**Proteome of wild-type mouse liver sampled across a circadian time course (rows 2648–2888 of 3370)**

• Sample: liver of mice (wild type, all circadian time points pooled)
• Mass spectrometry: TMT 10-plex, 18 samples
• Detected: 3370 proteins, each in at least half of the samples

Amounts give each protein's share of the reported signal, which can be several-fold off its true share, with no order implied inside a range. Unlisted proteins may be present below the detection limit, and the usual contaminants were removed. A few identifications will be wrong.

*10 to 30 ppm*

• Abcb8
• Abcg5
• Acbd3
• Acy3
• Adgrf5
• Adss2
• Amfr
• Basp1
• Cast
• Ccdc134
• Ccdc22
• Cemip2
• Copg2
• Dmd
• Dnajc5
• Efr3a
• Exog
• Fdx2
• Fgl1
• Fhip2a
• Gnpnat1
• Gpat4
• Gpc4
• Gpd1l
• Ifit1
• Igkv6-15
• Iigp1c
• Isg15
• Lias
• Lrrfip2
• Luc7l
• Mrpl30
• Mrpl32
• Mtif2
• Mtres1
• Nckap1
• Nup205
• Pak2
• Pck2
• Pdap1
• Pex3
• Pfkm
• Phka2
• Pik3ap1
• Plod1
• Pml
• Podxl
• Poglut1
• Ppm1b
• Proz
• Pxn
• Rcc1
• Rex1bd
• Rigi
• Rmnd1
• Rragc/Rragd
• Rsl1d1
• Safb
• Sbds
• Sco2
• Sdc4
• Selenot
• Sephs1
• Slc39a4
• Smarca5
• Stam
• Stx5
• Sub1
• Tefm
• Tfrc
• Thrsp
• Tmem43
• Tor1b
• Ttyh2
• Twf1
• Ube2j1
• Ube4a
• Uchl3
• Urod

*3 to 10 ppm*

• A0A087WQH8
• Aarsd1
• Abcf3
• Abhd10
• Acot3
• Actr10
• Adrm1
• Afg1l
• Agfg2
• Akap12
• Akap8
• Ank3
• Ap3m1
• Apoc4
• Arhgap17
• Arrb1
• Ascc1
• Aspg
• Atp2b4
• Atp6ap1
• Atpaf1
• Atxn2l
• Baiap2l1
• Becn1
• Blmh
• Bola2
• Brcc3
• Cab39
• Capns1
• Card19
• Casp6
• Ccar1
• Cd93
• Cdv3
• Clcc1
• Cln5
• Cmc1
• Cmpk2
• Comtd1
• Cpne2
• Cpsf1
• Csnk2a2
• Ctbp1/Ctbp2
• Cux1
• Cybc1
• Cyp20a1
• Dapk1
• Dbnl
• Dnah11
• Dpep1
• Drg2
• Dsc2
• Dtymk
• Eepd1
• Emd
• Entpd1
• Erbin
• Esrp2
• Exoc4
• Exoc7
• F11
• F13b
• Fam210b
• Fdft1
• Fmr1
• Folr2
• Gde1
• Gmppa
• Gng5
• Gnl3
• Gpr182
• Gprin3
• Gsdmd
• H1-1
• H2-Aa
• Hbs1l
• Hs1bp3
• Ighg2b
• Impa1
• Itga6
• Itsn1
• Kctd12
• Kif1c
• Lipt1
• Lmf2
• Map2k2
• Mapre1
• Marcks
• Metap2
• Mgat1
• Minpp1
• Mtrex
• Mup7
• Myl12a
• Naaladl2
• Nat10
• Nedd4
• Npepl1
• Nptn
• Nr3c1
• Nup153
• Nup50
• Nup58
• Oxsr1
• Pabpn1
• Parp3
• Parvb
• Pde2a
• Pex19
• Pfdn2
• Phldb2
• Ppip5k2
• Ppp1r21
• Prpf4
• Ptpn6
• Ptprc
• Pusl1
• Pyroxd2
• Q9D7E4 – UPF0449 protein C19orf25 homolog
• Rab17
• Rab39a
• Rassf8
• Rbx1
• Rcn3
• Romo1
• Rprd1b
• Rraga
• Rras2
• S100a9
• Scrn2
• Selenos
• Serhl
• Sgpp1
• Shpk
• Slc30a9
• Slc4a4
• Slc7a2
• Smpdl3a
• Snap29
• Snf8
• Snrpf
• Sorbs3
• Srsf9
• Stat1
• Tat
• Tbcel
• Thnsl2
• Timm29
• Tmcc1
• Tmem106b
• Trappc13
• Triobp
• Uap1l1
• Ube3a
• Ubl4a
• Ubr4
• Ufd1
• Usp7
• Wbp2
• Wdr5
• Xpo1
• Zc3hc1